Sus scrofa ARIH1, RBR-type E3 ubiquitin transferase

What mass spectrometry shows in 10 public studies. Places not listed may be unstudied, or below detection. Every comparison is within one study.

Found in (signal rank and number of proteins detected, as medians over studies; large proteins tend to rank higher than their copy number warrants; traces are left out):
* skeletal muscle — #1200 of 3000 (1 study)
* stomach fundus — #1600 of 2400 (1 study)
* pancreas — #2900 of 6500 (2 studies, 2000 to 3700)
* heart left ventricle — #2100 of 3500 (1 study)
* granulosa cells — #2500 of 4300 (1 study)
* longissimus dorsi muscle — #2900 of 5100 (1 study)
* cerebral cortex — #2800 of 4600 (1 study)
* caudate nucleus — #3100 of 5100 (1 study)
* pancreatic ductal organoids — #4600 of 8300 (1 study)
* lung — #4200 of 6100 (1 study)

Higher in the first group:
* longissimus dorsi muscle of large-body Lijiang pigs | 6 months vs 0 months old, large-body Lijiang pigs | 2.5x (n=3)
* longissimus dorsi muscle of small-body Lijiang pigs | 6 months vs 0 months old, small-body Lijiang pigs | 2.4x (n=3)